Calmodulin-binding, putative (Tb927.11.4880), Trypanosoma brucei

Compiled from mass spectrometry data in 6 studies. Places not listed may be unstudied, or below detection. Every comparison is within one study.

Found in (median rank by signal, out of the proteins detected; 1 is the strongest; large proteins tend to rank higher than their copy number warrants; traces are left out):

bloodstream form	#1100 of 3900 (1 study)
cultured cells	#1200 of 3700 (4 studies, 810 to 1600)

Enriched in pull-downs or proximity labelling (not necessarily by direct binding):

anti-GFP pull-downs from cryomilled Trypanosoma brucei cells | TbVPS23 pull-down vs untagged control pull-down | quantified only in TbVPS23 bait (n=2)